Vitis vinifera VIT_07s0129g00170, Mitochondrial outer membrane protein porin 2

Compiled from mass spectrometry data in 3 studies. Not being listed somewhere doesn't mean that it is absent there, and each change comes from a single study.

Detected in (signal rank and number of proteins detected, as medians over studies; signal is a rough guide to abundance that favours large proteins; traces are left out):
• leaf petiole (Vitis vinifera with Grapevine red blotch virus) [no. 110 of 4000 (1 study)]
• leaf petiole [no. 120 of 3900 (1 study)]
• leaf (Vitis vinifera with Grapevine red blotch virus) [no. 140 of 3000 (1 study)]
• leaf [no. 140 of 2900 (1 study)]
• berry skin (Vitis vinifera with Vitis labrusca) [no. 84 of 820 (1 study)]
• berry skin [no. 120 of 1000 (1 study)]
• young leaf [no. 210 of 2400 (1 study)]
• young leaf (Vitis vinifera with Grapevine red blotch virus) [no. 220 of 2400 (1 study)]
• berry skin (Vitis vinifera with Vitis berlandieri with Vitis riparia) [no. 170 of 1000 (1 study)]
• berry mesocarp [no. 220 of 1400 (1 study)]

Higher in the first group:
• veraison vs pre-veraison [berry mesocarp of Niagara Rosada grapevine]: 1.6x (n=3)
• post-veraison vs pre-veraison [berry mesocarp of Niagara Rosada grapevine]: 1.6x (n=3)